Title: PI O-18:1_22:5

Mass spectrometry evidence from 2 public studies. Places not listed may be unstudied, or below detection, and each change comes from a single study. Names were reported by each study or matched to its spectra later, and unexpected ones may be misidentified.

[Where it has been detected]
* HEK293 cells (Homo sapiens) [1 study]
* adrenal gland (Mus musculus) [1 study]
* bone marrow-derived macrophages (Mus musculus) [1 study]

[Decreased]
* bone marrow-derived macrophages from mice | LPS plus IFNγ vs untreated | 4.6-fold (n=4)